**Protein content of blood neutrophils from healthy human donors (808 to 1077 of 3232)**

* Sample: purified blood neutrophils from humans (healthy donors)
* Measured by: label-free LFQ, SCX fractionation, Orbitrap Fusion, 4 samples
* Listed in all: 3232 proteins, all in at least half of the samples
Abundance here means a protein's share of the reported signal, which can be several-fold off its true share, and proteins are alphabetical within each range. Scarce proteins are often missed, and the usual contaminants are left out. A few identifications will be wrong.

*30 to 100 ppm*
* AARS1 (Alanine--tRNA ligase, cytoplasmic)
* ABHD14B (Putative protein-lysine deacylase ABHD14B)
* ABI1 (Abl interactor 1)
* ABRACL (Costars family protein ABRACL)
* ACAA1 (3-ketoacyl-CoA thiolase, peroxisomal)
* ACO2 (Aconitate hydratase, mitochondrial)
* ADAM10 (Disintegrin and metalloproteinase domain-containing protein 10)
* ADGRE5 (Adhesion G protein-coupled receptor E5)
* ADGRG3 (Adhesion G protein-coupled receptor G3)
* ADH5 (Alcohol dehydrogenase class-3)
* ADISSP (Adipose-secreted signaling protein)
* ADSL (Adenylosuccinate lyase)
* AGFG1 (Arf-GAP domain and FG repeat-containing protein 1)
* AGPS (Alkyldihydroxyacetonephosphate synthase, peroxisomal)
* AKAP13 (A-kinase anchor protein 13)
* AKR7A2 (Aflatoxin B1 aldehyde reductase member 2)
* ALYREF (THO complex subunit 4)
* AMPD2 (AMP deaminase 2)
* ANKRD13A (Ankyrin repeat domain-containing protein 13A)
* ANO10 (Anoctamin-10)
* AP2M1 (AP-2 complex subunit mu)
* AP3B1 (AP-3 complex subunit beta-1)
* ARHGAP30 (Rho GTPase-activating protein 30)
* ARRB2 (Beta-arrestin-2)
* ASL (Argininosuccinate lyase)
* ATIC (Bifunctional purine biosynthesis protein ATIC)
* ATL3 (Atlastin-3)
* ATP11B (Phospholipid-transporting ATPase IF)
* ATP5F1D (ATP synthase F(1) complex subunit delta, mitochondrial)
* ATP5PD (ATP synthase peripheral stalk subunit d, mitochondrial)
* ATP5PO (ATP synthase peripheral stalk subunit OSCP, mitochondrial)
* ATP6V1H (V-type proton ATPase subunit H)
* BRK1 (Protein BRICK1)
* BZW1 (eIF5-mimic protein 2)
* CACYBP (Calcyclin-binding protein)
* CAD (Multifunctional protein CAD)
* CAMK2G (Calcium/calmodulin-dependent protein kinase type II subunit gamma)
* CASP1 (Caspase-1)
* CASP3 (Caspase-3)
* CBL (E3 ubiquitin-protein ligase CBL)
* CD300A (CMRF35-like molecule 8)
* CD59 (CD59 glycoprotein)
* CDA (Cytidine deaminase)
* CHMP1A (Charged multivesicular body protein 1a)
* CLEC12A (C-type lectin domain family 12 member A)
* CLINT1 (Clathrin interactor 1)
* CLIP1 (CAP-Gly domain-containing linker protein 1)
* CLTA (Clathrin light chain A)
* COX5A (Cytochrome c oxidase subunit 5A, mitochondrial)
* CSTB (Cystatin-B)
* CTSA (Lysosomal protective protein)
* CTSC (Dipeptidyl peptidase 1)
* CXCR2 (C-X-C chemokine receptor type 2)
* CYBC1 (Cytochrome b-245 chaperone 1)
* DAD1 (Dolichyl-diphosphooligosaccharide--protein glycosyltransferase subunit DAD1)
* DBI (Acyl-CoA-binding protein)
* DCPS (m7GpppX diphosphatase)
* DDT/DDTL (D-dopachrome decarboxylase)
* DDX1 (ATP-dependent RNA helicase DDX1)
* DECR1 (2,4-dienoyl-CoA reductase [(3E)-enoyl-CoA-producing], mitochondrial)
* DGKA (Diacylglycerol kinase alpha)
* DNAJC8 (DnaJ homolog subfamily C member 8)
* DNAJC9 (DnaJ homolog subfamily C member 9)
* DOK3 (Docking protein 3)
* DPP7 (Dipeptidyl peptidase 2)
* DYNC1LI1 (Cytoplasmic dynein 1 light intermediate chain 1)
* ECH1 (Delta(3,5)-Delta(2,4)-dienoyl-CoA isomerase, mitochondrial)
* EFTUD2 (116 kDa U5 small nuclear ribonucleoprotein component)
* EIF2S1 (Eukaryotic translation initiation factor 2 subunit 1)
* EIF2S2 (Eukaryotic translation initiation factor 2 subunit 2)
* EIF3B (Eukaryotic translation initiation factor 3 subunit B)
* EIF3E (Eukaryotic translation initiation factor 3 subunit E)
* EIF3L (Eukaryotic translation initiation factor 3 subunit L)
* EIF4H (Eukaryotic translation initiation factor 4H)
* ELOB (Elongin-B)
* ELOC (Elongin-C)
* EML4 (Echinoderm microtubule-associated protein-like 4)
* EPB41 (Protein 4.1)
* ERAP1 (Endoplasmic reticulum aminopeptidase 1)
* ERLIN1 (Erlin-1)
* ETFA (Electron transfer flavoprotein subunit alpha, mitochondrial)
* ETFB (Electron transfer flavoprotein subunit beta)
* EWSR1 (RNA-binding protein EWS)
* FAH (Fumarylacetoacetase)
* FDPS (Farnesyl pyrophosphate synthase)
* FEN1 (Flap endonuclease 1)
* FGD3 (FYVE, RhoGEF and PH domain-containing protein 3)
* FGL2 (Fibroleukin)
* FH (Fumarate hydratase, mitochondrial)
* FKBP3 (Peptidyl-prolyl cis-trans isomerase FKBP3)
* FKBP8 (Peptidyl-prolyl cis-trans isomerase FKBP8)
* FUS (RNA-binding protein FUS)
* GABARAPL2 (Gamma-aminobutyric acid receptor-associated protein-like 2)
* GLOD4 (Glyoxalase domain-containing protein 4)
* GLTP (Glycolipid transfer protein)
* GM2A (Ganglioside GM2 activator)
* GNA13 (Guanine nucleotide-binding protein subunit alpha-13)
* GNG10 (Guanine nucleotide-binding protein G(I)/G(S)/G(O) subunit gamma-10)
* GPR84 (G-protein coupled receptor 84)
* GRIPAP1 (GRIP1-associated protein 1)
* GRK6 (G protein-coupled receptor kinase 6)
* GUSB (Beta-glucuronidase)
* H6PD (GDH/6PGL endoplasmic bifunctional protein)
* HCFC1 (Host cell factor 1)
* HEXB (Beta-hexosaminidase subunit beta)
* HIP1 (Huntingtin-interacting protein 1)
* HMGA1 (High mobility group protein HMG-I/HMG-Y)
* HMMR (Hyaluronan mediated motility receptor)
* HNRNPR (Heterogeneous nuclear ribonucleoprotein R)
* HSD17B10 (3-hydroxyacyl-CoA dehydrogenase type-2)
* HSD17B4 (Peroxisomal multifunctional enzyme type 2)
* HSDL2 (Hydroxysteroid dehydrogenase-like protein 2)
* IARS1 (Isoleucine--tRNA ligase, cytoplasmic)
* IFI35 (Interferon-induced 35 kDa protein)
* IMMT (MICOS complex subunit MIC60)
* IMPA1 (Inositol monophosphatase 1)
* IMPDH1 (Inosine-5'-monophosphate dehydrogenase 1)
* IPO5 (Importin-5)
* ITGAX (Integrin alpha-X)
* KARS1 (Lysine--tRNA ligase)
* KCTD12 (BTB/POZ domain-containing protein KCTD12)
* KHSRP (Far upstream element-binding protein 2)
* KLC1 (Kinesin light chain 1)
* LAMTOR2 (Ragulator complex protein LAMTOR2)
* LAMTOR4 (Ragulator complex protein LAMTOR4)
* LILRA3 (Leukocyte immunoglobulin-like receptor subfamily A member 3)
* LILRB3 (Leukocyte immunoglobulin-like receptor subfamily B member 3)
* LIMS1 (LIM and senescent cell antigen-like-containing domain protein 1)
* LMAN1 (Protein ERGIC-53)
* LNPK (Endoplasmic reticulum junction formation protein lunapark)
* LRCH4 (Leucine-rich repeat and calponin homology domain-containing protein 4)
* LRG1 (Leucine-rich alpha-2-glycoprotein)
* LUC7L2 (Putative RNA-binding protein Luc7-like 2)
* MAN2B1 (Lysosomal alpha-mannosidase)
* MAPK3 (Mitogen-activated protein kinase 3)
* MAPKAPK3 (MAP kinase-activated protein kinase 3)
* MAVS (Mitochondrial antiviral-signaling protein)
* MCU (Calcium uniporter protein, mitochondrial)
* MIF (Macrophage migration inhibitory factor)
* MMP25 (Matrix metalloproteinase-25)
* MTAP (S-methyl-5'-thioadenosine phosphorylase)
* MYDGF (Myeloid-derived growth factor)
* NFKB1 (Nuclear factor NF-kappa-B p105 subunit)
* NME1 (Nucleoside diphosphate kinase A)
* NOP56 (Nucleolar protein 56)
* NSFL1C (NSFL1 cofactor p47)
* NUCB1 (Nucleobindin-1)
* OLA1 (Obg-like ATPase 1)
* OSBPL8 (Oxysterol-binding protein-related protein 8)
* PBXIP1 (Pre-B-cell leukemia transcription factor-interacting protein 1)
* PDCD10 (Programmed cell death protein 10)
* PDCD6 (Programmed cell death protein 6)
* PECAM1 (Platelet endothelial cell adhesion molecule)
* PFKFB2 (6-phosphofructo-2-kinase/fructose-2,6-bisphosphatase 2)
* PIK3R1 (Phosphatidylinositol 3-kinase regulatory subunit alpha)
* PIP4K2A (Phosphatidylinositol 5-phosphate 4-kinase type-2 alpha)
* PIP4P2 (Type 2 phosphatidylinositol 4,5-bisphosphate 4-phosphatase)
* PLSCR1 (Phospholipid scramblase 1)
* PPA1 (Inorganic pyrophosphatase)
* PPM1B (Protein phosphatase 1B)
* PPP1CB (Serine/threonine-protein phosphatase PP1-beta catalytic subunit)
* PPP1R18 (Phostensin)
* PPP1R7 (Protein phosphatase 1 regulatory subunit 7)
* PPP2CA (Serine/threonine-protein phosphatase 2A catalytic subunit alpha isoform)
* PPP2R5A (Serine/threonine-protein phosphatase 2A 56 kDa regulatory subunit alpha isoform)
* PPP6R1 (Serine/threonine-protein phosphatase 6 regulatory subunit 1)
* PRDX1 (Peroxiredoxin-1)
* PRKAR2A (cAMP-dependent protein kinase type II-alpha regulatory subunit)
* PSMB3 (Proteasome subunit beta type-3)
* PSMB4 (Proteasome subunit beta type-4)
* PSMB7 (Proteasome subunit beta type-7)
* PSMB8 (Proteasome subunit beta type-8)
* PSMC1 (26S proteasome regulatory subunit 4)
* PSMC6 (26S proteasome regulatory subunit 10B)
* PSMD1 (26S proteasome non-ATPase regulatory subunit 1)
* PSMD13 (26S proteasome non-ATPase regulatory subunit 13)
* PSMD6 (26S proteasome non-ATPase regulatory subunit 6)
* PSTPIP2 (Proline-serine-threonine phosphatase-interacting protein 2)
* PTPA (Serine/threonine-protein phosphatase 2A activator)
* PTPN12 (Tyrosine-protein phosphatase non-receptor type 12)
* QARS1 (Glutamine--tRNA ligase)
* RAB24 (Ras-related protein Rab-24)
* RAB35 (Ras-related protein Rab-35)
* RAB43 (Ras-related protein Rab-43)
* RARS1 (Arginine--tRNA ligase, cytoplasmic)
* RBBP4 (Histone-binding protein RBBP4)
* RBM14 (RNA-binding protein 14)
* RGS14 (Regulator of G-protein signaling 14)
* RPA1 (Replication protein A 70 kDa DNA-binding subunit)
* RPL11 (Large ribosomal subunit protein uL5)
* RPL23A (Large ribosomal subunit protein uL23)
* RPL3 (Large ribosomal subunit protein uL3)
* RPL8 (Large ribosomal subunit protein uL2)
* RPS13 (Small ribosomal subunit protein uS15)
* RPS14 (Small ribosomal subunit protein uS11)
* RPS19 (Small ribosomal subunit protein eS19)
* RPS4X (Small ribosomal subunit protein eS4, X isoform)
* RPS6KA1 (Ribosomal protein S6 kinase alpha-1)
* RPS8 (Small ribosomal subunit protein eS8)
* RRAGC (Ras-related GTP-binding protein C)
* RTCB (RNA-splicing ligase RtcB homolog)
* RUFY1 (RUN and FYVE domain-containing protein 1)
* RUVBL1 (RuvB-like 1)
* SAR1A (Small COPII coat GTPase SAR1A)
* SASH3 (SAM and SH3 domain-containing protein 3)
* SCAMP2 (Secretory carrier-associated membrane protein 2)
* SEC23A (Protein transport protein Sec23A)
* SEC31A (Protein transport protein Sec31A)
* SEPTIN5 (Septin-5)
* SERPINA3 (Alpha-1-antichymotrypsin)
* SF3A1 (Splicing factor 3A subunit 1)
* SF3B1 (Splicing factor 3B subunit 1)
* SF3B2 (Splicing factor 3B subunit 2)
* SH3BP1 (SH3 domain-binding protein 1)
* SIPA1 (Signal-induced proliferation-associated protein 1)
* SLC16A3 (Monocarboxylate transporter 4)
* SLC25A11 (Mitochondrial 2-oxoglutarate/malate carrier protein)
* SLC44A2 (Choline transporter-like protein 2)
* SMARCA5 (SWI/SNF-related matrix-associated actin-dependent regulator of chromatin subfamily A member 5)
* SND1 (Staphylococcal nuclease domain-containing protein 1)
* SNRPD3 (Small nuclear ribonucleoprotein Sm D3)
* SNRPE (Small nuclear ribonucleoprotein E)
* SNRPN/SNRPB (Small nuclear ribonucleoprotein-associated protein N)
* SNX1 (Sorting nexin-1)
* SNX27 (Sorting nexin-27)
* SNX6 (Sorting nexin-6)
* SRRT (Serrate RNA effector molecule homolog)
* SSB (Lupus La protein)
* STAT1 (Signal transducer and activator of transcription 1-alpha/beta)
* STIM1 (Stromal interaction molecule 1)
* STMN1 (Stathmin)
* STRN4 (Striatin-4)
* STT3B (Dolichyl-diphosphooligosaccharide--protein glycosyltransferase subunit STT3B)
* STX11 (Syntaxin-11)
* STX3 (Syntaxin-3)
* SULT1B1 (Sulfotransferase 1B1)
* SVIL (Supervillin)
* SYTL1 (Synaptotagmin-like protein 1)
* TARS1 (Threonine--tRNA ligase 1, cytoplasmic)
* THEMIS2 (Protein THEMIS2)
* THRAP3 (Thyroid hormone receptor-associated protein 3)
* TMA7 (Translation machinery-associated protein 7)
* TMED2 (Transmembrane emp24 domain-containing protein 2)
* TMED9 (Transmembrane emp24 domain-containing protein 9)
* TNFAIP8 (Tumor necrosis factor alpha-induced protein 8)
* TNPO1 (Transportin-1)
* TOM1 (Target of Myb1 membrane trafficking protein)
* TP53I11 (Tumor protein p53-inducible protein 11)
* TPP1 (Tripeptidyl-peptidase 1)
* TPP2 (Tripeptidyl-peptidase 2)
* TRIM25 (E3 ubiquitin/ISG15 ligase TRIM25)
* TSG101 (Tumor susceptibility gene 101 protein)
* TTLL12 (Tubulin--tyrosine ligase-like protein 12)
* TXNL1 (Thioredoxin-like protein 1)
* TXNRD1 (Thioredoxin reductase 1, cytoplasmic)
* TYROBP (TYRO protein tyrosine kinase-binding protein)
* U2AF2 (Splicing factor U2AF 65 kDa subunit)
* UBE2I (SUMO-conjugating enzyme UBC9)
* UQCRC1 (Cytochrome b-c1 complex subunit 1, mitochondrial)
* USP14 (Ubiquitin carboxyl-terminal hydrolase 14)
* USP5 (Ubiquitin carboxyl-terminal hydrolase 5)
* USP9X (Ubiquitin carboxyl-terminal hydrolase 9X)
* VAMP7 (Vesicle-associated membrane protein 7)
* VDAC2 (Non-selective voltage-gated ion channel VDAC2)
* VDAC3 (Non-selective voltage-gated ion channel VDAC3)
* WASF2 (Actin-binding protein WASF2)
* WASHC5 (WASH complex subunit 5)
* WIPF1 (WAS/WASL-interacting protein family member 1)
* YBX1 (Y-box-binding protein 1)
* YKT6 (Synaptobrevin homolog YKT6)